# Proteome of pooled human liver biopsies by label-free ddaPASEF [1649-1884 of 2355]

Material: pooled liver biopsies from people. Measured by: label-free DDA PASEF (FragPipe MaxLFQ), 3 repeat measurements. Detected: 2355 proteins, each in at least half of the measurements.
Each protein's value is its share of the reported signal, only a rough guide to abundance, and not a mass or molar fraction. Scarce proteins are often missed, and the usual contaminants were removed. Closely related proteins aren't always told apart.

• PPT1 – Palmitoyl-protein thioesterase 1 [P50897]	41 ppm
• SPAG9 – C-Jun-amino-terminal kinase-interacting protein 4 [O60271]	41 ppm
• SRP72 – Signal recognition particle subunit SRP72 [O76094]	41 ppm
• PLA2G12B – Group XIIB secretory phospholipase A2-like protein [Q9BX93]	41 ppm
• GET3 – ATPase GET3 [O43681]	41 ppm
• ESYT2 – Extended synaptotagmin-2 [A0FGR8]	41 ppm
• PLAA – Phospholipase A-2-activating protein [Q9Y263]	41 ppm
• DDC – Aromatic-L-amino-acid decarboxylase [P20711]	40 ppm
• ME1 – NADP-dependent malic enzyme [P48163]	40 ppm
• CPVL – Probable serine carboxypeptidase CPVL [Q9H3G5]	40 ppm
• DERL1 – Derlin-1 [Q9BUN8]	40 ppm
• DHRS3 – Short-chain dehydrogenase/reductase 3 [O75911]	40 ppm
• SKIC2 – Superkiller complex protein 2 [Q15477]	40 ppm
• HSD17B7 – 3-keto-steroid reductase/17-beta-hydroxysteroid dehydrogenase 7 [P56937]	40 ppm
• SIAE – Sialate O-acetylesterase [Q9HAT2]	40 ppm
• SNX9 – Sorting nexin-9 [Q9Y5X1]	40 ppm
• DRG1 – Developmentally-regulated GTP-binding protein 1 [Q9Y295]	40 ppm
• HNRNPUL1 – Heterogeneous nuclear ribonucleoprotein U-like protein 1 [Q9BUJ2]	40 ppm
• LSR – Lipolysis-stimulated lipoprotein receptor [Q86X29]	40 ppm
• TOMM40 – Mitochondrial import receptor subunit TOM40 homolog [O96008]	40 ppm
• GSDMD – Gasdermin-D [P57764]	40 ppm
• CPSF6 – Cleavage and polyadenylation specificity factor subunit 6 [Q16630]	39 ppm
• DNAJC25 – DnaJ homolog subfamily C member 25 [Q9H1X3]	39 ppm
• FAAH – Fatty-acid amide hydrolase 1 [O00519]	39 ppm
• PARP9 – Protein mono-ADP-ribosyltransferase PARP9 [Q8IXQ6]	39 ppm
• CUTA – Protein CutA [O60888]	39 ppm
• SLC2A1 – Solute carrier family 2, facilitated glucose transporter member 1 [P11166]	39 ppm
• NAE1 – NEDD8-activating enzyme E1 regulatory subunit [Q13564]	39 ppm
• BCAP31 – B-cell receptor-associated protein 31 [P51572]	39 ppm
• SF1 – Splicing factor 1 [Q15637]	39 ppm
• VASP – Vasodilator-stimulated phosphoprotein [P50552]	39 ppm
• CLPX – ATP-dependent clpX-like chaperone, mitochondrial [O76031]	39 ppm
• CAPG – Macrophage-capping protein [P40121]	39 ppm
• LDB3 – LIM domain-binding protein 3 [O75112]	39 ppm
• PGAM5 – Serine/threonine-protein phosphatase PGAM5, mitochondrial [Q96HS1]	39 ppm
• APOA4 – Apolipoprotein A-IV [P06727]	39 ppm
• IPO9 – Importin-9 [Q96P70]	38 ppm
• TAPBP – Tapasin [O15533]	38 ppm
• EPB41L5 – Band 4.1-like protein 5 [Q9HCM4]	38 ppm
• CLCC1 – Chloride channel CLIC-like protein 1 [Q96S66]	38 ppm
• LNPK – Endoplasmic reticulum junction formation protein lunapark [Q9C0E8]	38 ppm
• PRKCA – Protein kinase C alpha type [P17252]	38 ppm
• ABCF1 – ATP-binding cassette sub-family F member 1 [Q8NE71]	38 ppm
• FLII – Protein flightless-1 homolog [Q13045]	38 ppm
• NIBAN2 – Protein Niban 2 [Q96TA1]	38 ppm
• COQ6 – Ubiquinone biosynthesis monooxygenase COQ6, mitochondrial [Q9Y2Z9]	38 ppm
• KIAA1217 – Sickle tail protein homolog [Q5T5P2]	38 ppm
• VPS4B – Vacuolar protein sorting-associated protein 4B [O75351]	38 ppm
• FDFT1 – Squalene synthase [P37268]	38 ppm
• TRA2B – Transformer-2 protein homolog beta [P62995]	38 ppm
• PRELP – Prolargin [P51888]	38 ppm
• ACMSD – 2-amino-3-carboxymuconate-6-semialdehyde decarboxylase [Q8TDX5]	38 ppm
• PPP5C – Serine/threonine-protein phosphatase 5 [P53041]	38 ppm
• DYNC1LI1 – Cytoplasmic dynein 1 light intermediate chain 1 [Q9Y6G9]	38 ppm
• AKR1B10 – Aldo-keto reductase family 1 member B10 [O60218]	37 ppm
• NUBP2 – Cytosolic Fe-S cluster assembly factor NUBP2 [Q9Y5Y2]	37 ppm
• LAMTOR5 – Ragulator complex protein LAMTOR5 [O43504]	37 ppm
• PSMC5 – 26S proteasome regulatory subunit 8 [P62195]	37 ppm
• PUF60 – Poly(U)-binding-splicing factor PUF60 [Q9UHX1]	37 ppm
• SNRNP70 – U1 small nuclear ribonucleoprotein 70 kDa [P08621]	37 ppm
• FLOT2 – Flotillin-2 [Q14254]	37 ppm
• DYNC1LI2 – Cytoplasmic dynein 1 light intermediate chain 2 [O43237]	37 ppm
• SFXN2 – Sideroflexin-2 [Q96NB2]	37 ppm
• HPR – Haptoglobin-related protein [P00739]	37 ppm
• SEC22B – Vesicle-trafficking protein SEC22b [O75396]	37 ppm
• RPS17 – Small ribosomal subunit protein eS17 [P08708]	37 ppm
• EEFSEC – Selenocysteine-specific elongation factor [P57772]	37 ppm
• CGNL1 – Cingulin-like protein 1 [Q0VF96]	37 ppm
• MYG1 – MYG1 exonuclease [Q9HB07]	37 ppm
• ROCK2 – Rho-associated protein kinase 2 [O75116]	37 ppm
• MECP2 – Methyl-CpG-binding protein 2 [P51608]	37 ppm
• GLUD2 – Glutamate dehydrogenase 2, mitochondrial [P49448]	36 ppm
• HPRT1 – Hypoxanthine-guanine phosphoribosyltransferase [P00492]	36 ppm
• ELANE – Neutrophil elastase [P08246]	36 ppm
• SPATS2L – SPATS2-like protein [Q9NUQ6]	36 ppm
• CXADR – Coxsackievirus and adenovirus receptor [P78310]	36 ppm
• PXMP2 – Peroxisomal membrane protein 2 [Q9NR77]	36 ppm
• TIMM23 – Mitochondrial import inner membrane translocase subunit Tim23 [O14925]	36 ppm
• ATP2A1 – Sarcoplasmic/endoplasmic reticulum calcium ATPase 1 [O14983]	36 ppm
• CAPN5 – Calpain-5 [O15484]	36 ppm
• RCN1 – Reticulocalbin-1 [Q15293]	36 ppm
• NOP58 – Nucleolar protein 58 [Q9Y2X3]	36 ppm
• SF3A1 – Splicing factor 3A subunit 1 [Q15459]	36 ppm
• SH3BGRL – Adapter SH3BGRL [O75368]	36 ppm
• PPP6R2 – Serine/threonine-protein phosphatase 6 regulatory subunit 2 [O75170]	36 ppm
• NLN – Neurolysin, mitochondrial [Q9BYT8]	36 ppm
• UBE2M – NEDD8-conjugating enzyme Ubc12 [P61081]	35 ppm
• NUMA1 – Nuclear mitotic apparatus protein 1 [Q14980]	35 ppm
• DNAJC11 – DnaJ homolog subfamily C member 11 [Q9NVH1]	35 ppm
• DDX6 – Probable ATP-dependent RNA helicase DDX6 [P26196]	35 ppm
• TNNT3 – Troponin T, fast skeletal muscle [P45378]	35 ppm
• CYP4V2 – Cytochrome P450 4V2 [Q6ZWL3]	35 ppm
• MT-ND1 – NADH-ubiquinone oxidoreductase chain 1 [P03886]	35 ppm
• CSDE1 – Cold shock domain-containing protein E1 [O75534]	35 ppm
• PHKG2 – Phosphorylase b kinase gamma catalytic chain, liver/testis isoform [P15735]	35 ppm
• MAN2A1 – Alpha-mannosidase 2 [Q16706]	35 ppm
• APOL1 – Apolipoprotein L1 [O14791]	35 ppm
• PDE12 – 2',5'-phosphodiesterase 12 [Q6L8Q7]	35 ppm
• MRC1 – Macrophage mannose receptor 1 [P22897]	35 ppm
• PRPSAP2 – Phosphoribosyl pyrophosphate synthase-associated protein 2 [O60256]	35 ppm
• DPM1 – Dolichol-phosphate mannosyltransferase subunit 1 [O60762]	35 ppm
• SORBS3 – Vinexin [O60504]	35 ppm
• DHRS7B – Dehydrogenase/reductase SDR family member 7B [Q6IAN0]	35 ppm
• RBP1 – Retinol-binding protein 1 [P09455]	35 ppm
• NOP56 – Nucleolar protein 56 [O00567]	35 ppm
• RALY – RNA-binding protein Raly [Q9UKM9]	35 ppm
• ABCE1 – ATP-binding cassette sub-family E member 1 [P61221]	34 ppm
• ANXA1 – Annexin A1 [P04083]	34 ppm
• APOD – Apolipoprotein D [P05090]	34 ppm
• PPOX – Protoporphyrinogen oxidase [P50336]	34 ppm
• HTATIP2 – Protein HTATIP2 [Q9BUP3]	34 ppm
• SEC62 – Translocation protein SEC62 [Q99442]	34 ppm
• RPS10 – Small ribosomal subunit protein eS10 [P46783]	34 ppm
• SNX6 – Sorting nexin-6 [Q9UNH7]	34 ppm
• FKBP8 – Peptidyl-prolyl cis-trans isomerase FKBP8 [Q14318]	34 ppm
• SLCO1B3 – Solute carrier organic anion transporter family member 1B3 [Q9NPD5]	34 ppm
• PNPLA6 – Patatin-like phospholipase domain-containing protein 6 [Q8IY17]	34 ppm
• SCAMP3 – Secretory carrier-associated membrane protein 3 [O14828]	34 ppm
• PDHX – Pyruvate dehydrogenase protein X component, mitochondrial [O00330]	34 ppm
• SLC22A7 – Solute carrier family 22 member 7 [Q9Y694]	34 ppm
• GIMAP4 – GTPase IMAP family member 4 [Q9NUV9]	34 ppm
• ZNF207 – BUB3-interacting and GLEBS motif-containing protein ZNF207 [O43670]	34 ppm
• SEPSECS – O-phosphoseryl-tRNA(Sec) selenium transferase [Q9HD40]	34 ppm
• SEPTIN6 – Septin-6 [Q14141]	34 ppm
• CAPN2 – Calpain-2 catalytic subunit [P17655]	34 ppm
• ARL1 – ADP-ribosylation factor-like protein 1 [P40616]	34 ppm
• SF3B2 – Splicing factor 3B subunit 2 [Q13435]	34 ppm
• CRK – Adapter molecule crk [P46108]	34 ppm
• SLC27A3 – Long-chain fatty acid transport protein 3 [Q5K4L6]	34 ppm
• MIA2 – Melanoma inhibitory activity protein 2 [Q96PC5]	34 ppm
• OXR1 – Oxidation resistance protein 1 [Q8N573]	34 ppm
• ITPRID2 – Protein ITPRID2 [P28290]	33 ppm
• CTSC – Dipeptidyl peptidase 1 [P53634]	33 ppm
• EPS15 – Epidermal growth factor receptor substrate 15 [P42566]	33 ppm
• GALNT2 – Polypeptide N-acetylgalactosaminyltransferase 2 [Q10471]	33 ppm
• TNPO1 – Transportin-1 [Q92973]	33 ppm
• RALA – Ras-related protein Ral-A [P11233]	33 ppm
• CLIC4 – Chloride intracellular channel protein 4 [Q9Y696]	33 ppm
• ABHD2 – Monoacylglycerol lipase ABHD2 [P08910]	33 ppm
• IRGQ – Immunity-related GTPase family Q protein [Q8WZA9]	33 ppm
• SEC23IP – SEC23-interacting protein [Q9Y6Y8]	33 ppm
• TBC1D15 – TBC1 domain family member 15 [Q8TC07]	33 ppm
• RCC1 – Regulator of chromosome condensation [P18754]	33 ppm
• ARL8B – ADP-ribosylation factor-like protein 8B [Q9NVJ2]	33 ppm
• ABHD6 – Monoacylglycerol lipase ABHD6 [Q9BV23]	33 ppm
• AKAP12 – A-kinase anchor protein 12 [Q02952]	33 ppm
• GIMAP1 – GTPase IMAP family member 1 [Q8WWP7]	33 ppm
• GCLM – Glutamate--cysteine ligase regulatory subunit [P48507]	33 ppm
• MESD – LRP chaperone MESD [Q14696]	33 ppm
• SNX17 – Sorting nexin-17 [Q15036]	33 ppm
• ABCB11 – Bile salt export pump [O95342]	33 ppm
• C2 – Complement C2 [P06681]	33 ppm
• SCAMP2 – Secretory carrier-associated membrane protein 2 [O15127]	33 ppm
• KRAS – GTPase KRas [P01116]	33 ppm
• WASHC2A – WASH complex subunit 2A [Q641Q2]	33 ppm
• ECPAS – Proteasome adapter and scaffold protein ECM29 [Q5VYK3]	33 ppm
• RPA1 – Replication protein A 70 kDa DNA-binding subunit [P27694]	32 ppm
• ABCB7 – Iron-sulfur clusters transporter ABCB7, mitochondrial [O75027]	32 ppm
• TOP1 – DNA topoisomerase 1 [P11387]	32 ppm
• EIF3L – Eukaryotic translation initiation factor 3 subunit L [Q9Y262]	32 ppm
• NFS1 – Cysteine desulfurase [Q9Y697]	32 ppm
• IPO5 – Importin-5 [O00410]	32 ppm
• SULT1B1 – Sulfotransferase 1B1 [O43704]	32 ppm
• ABHD16A – Phosphatidylserine lipase ABHD16A [O95870]	32 ppm
• HSD3B7 – 3 beta-hydroxysteroid dehydrogenase type 7 [Q9H2F3]	32 ppm
• SRSF9 – Serine/arginine-rich splicing factor 9 [Q13242]	32 ppm
• ACOT9 – Acyl-coenzyme A thioesterase 9, mitochondrial [Q9Y305]	32 ppm
• STAU1 – Double-stranded RNA-binding protein Staufen homolog 1 [O95793]	32 ppm
• PPP2R2A – Serine/threonine-protein phosphatase 2A 55 kDa regulatory subunit B alpha isoform [P63151]	32 ppm
• TRAM1 – Translocating chain-associated membrane protein 1 [Q15629]	31 ppm
• CARS2 – Probable cysteine--tRNA ligase, mitochondrial [Q9HA77]	31 ppm
• OSGEP – tRNA N6-adenosine threonylcarbamoyltransferase [Q9NPF4]	31 ppm
• CYP20A1 – Cytochrome P450 20A1 [Q6UW02]	31 ppm
• XRN2 – 5'-3' exoribonuclease 2 [Q9H0D6]	31 ppm
• YES1 – Tyrosine-protein kinase Yes [P07947]	31 ppm
• UFSP2 – Ufm1-specific protease 2 [Q9NUQ7]	31 ppm
• RPL35 – Large ribosomal subunit protein uL29 [P42766]	31 ppm
• CHCHD3 – MICOS complex subunit MIC19 [Q9NX63]	31 ppm
• MYO1D – Unconventional myosin-Id [O94832]	31 ppm
• HARS1 – Histidine--tRNA ligase, cytoplasmic [P12081]	31 ppm
• ARSD – Arylsulfatase D [P51689]	31 ppm
• APIP – Methylthioribulose-1-phosphate dehydratase [Q96GX9]	31 ppm
• UCHL3 – Ubiquitin carboxyl-terminal hydrolase isozyme L3 [P15374]	30 ppm
• PSME2 – Proteasome activator complex subunit 2 [Q9UL46]	30 ppm
• RAC2 – Ras-related C3 botulinum toxin substrate 2 [P15153]	30 ppm
• CYP4F12 – Cytochrome P450 4F12 [Q9HCS2]	30 ppm
• OGN – Mimecan [P20774]	30 ppm
• CNBP – CCHC-type zinc finger nucleic acid binding protein [P62633]	30 ppm
• RAB21 – Ras-related protein Rab-21 [Q9UL25]	30 ppm
• AUP1 – Lipid droplet-regulating VLDL assembly factor AUP1 [Q9Y679]	30 ppm
• SLC38A3 – Sodium-coupled neutral amino acid transporter 3 [Q99624]	30 ppm
• COPS2 – COP9 signalosome complex subunit 2 [P61201]	30 ppm
• HDHD2 – Haloacid dehalogenase-like hydrolase domain-containing protein 2 [Q9H0R4]	30 ppm
• CIAPIN1 – Anamorsin [Q6FI81]	30 ppm
• ABLIM1 – Actin-binding LIM protein 1 [O14639]	30 ppm
• NUDT9 – ADP-ribose pyrophosphatase, mitochondrial [Q9BW91]	29 ppm
• NUDT6 – Nucleoside diphosphate-linked moiety X motif 6 [P53370]	29 ppm
• BSG – Basigin [P35613]	29 ppm
• MRI1 – Methylthioribose-1-phosphate isomerase [Q9BV20]	29 ppm
• TPD52L1 – Tumor protein D53 [Q16890]	29 ppm
• ACY3 – N-acyl-aromatic-L-amino acid amidohydrolase (carboxylate-forming) [Q96HD9]	29 ppm
• MMAA – Methylmalonic aciduria type A protein, mitochondrial [Q8IVH4]	29 ppm
• FBLN5 – Fibulin-5 [Q9UBX5]	29 ppm
• PIN1 – Peptidyl-prolyl cis-trans isomerase NIMA-interacting 1 [Q13526]	29 ppm
• UGT1A3 – UDP-glucuronosyltransferase 1A3 [P35503]	29 ppm
• EIF4E – Eukaryotic translation initiation factor 4E [P06730]	29 ppm
• DTX3L – E3 ubiquitin-protein ligase DTX3L [Q8TDB6]	29 ppm
• ABCA6 – ATP-binding cassette sub-family A member 6 [Q8N139]	29 ppm
• ME2 – NAD-dependent malic enzyme, mitochondrial [P23368]	29 ppm
• RAP2C – Ras-related protein Rap-2c [Q9Y3L5]	29 ppm
• TMOD3 – Tropomodulin-3 [Q9NYL9]	29 ppm
• RSL1D1 – Ribosomal L1 domain-containing protein 1 [O76021]	29 ppm
• ISG15 – Ubiquitin-like protein ISG15 [P05161]	29 ppm
• GTF2I – General transcription factor II-I [P78347]	29 ppm
• MYOT – Myotilin [Q9UBF9]	29 ppm
• SEL1L – Protein sel-1 homolog 1 [Q9UBV2]	29 ppm
• HTRA2 – Serine protease HTRA2, mitochondrial [O43464]	29 ppm
• ADI1 – Acireductone dioxygenase [Q9BV57]	29 ppm
• SAFB – Scaffold attachment factor B1 [Q15424]	28 ppm
• COQ5 – 2-methoxy-6-polyprenyl-1,4-benzoquinol methylase, mitochondrial [Q5HYK3]	28 ppm
• LMF2 – Lipase maturation factor 2 [Q9BU23]	28 ppm
• CTPS1 – CTP synthase 1 [P17812]	28 ppm
• C9 – Complement component C9 [P02748]	28 ppm
• MTCH1 – Mitochondrial carrier homolog 1 [Q9NZJ7]	28 ppm
• MYO1E – Unconventional myosin-Ie [Q12965]	28 ppm
• NDUFA8 – NADH dehydrogenase [ubiquinone] 1 alpha subcomplex subunit 8 [P51970]	28 ppm
• EHD4 – EH domain-containing protein 4 [Q9H223]	28 ppm
• ATAD1 – Outer mitochondrial transmembrane helix translocase [Q8NBU5]	28 ppm
• CD2AP – CD2-associated protein [Q9Y5K6]	28 ppm
• G3BP2 – Ras GTPase-activating protein-binding protein 2 [Q9UN86]	28 ppm
• TMEM214 – Transmembrane protein 214 [Q6NUQ4]	28 ppm
• CPN2 – Carboxypeptidase N subunit 2 [P22792]	28 ppm
• PTER – N-acetyltaurine hydrolase [Q96BW5]	28 ppm
• NIF3L1 – NIF3-like protein 1 [Q9GZT8]	28 ppm
• RAB8A – Ras-related protein Rab-8A [P61006]	28 ppm
• ACAD8 – Isobutyryl-CoA dehydrogenase, mitochondrial [Q9UKU7]	28 ppm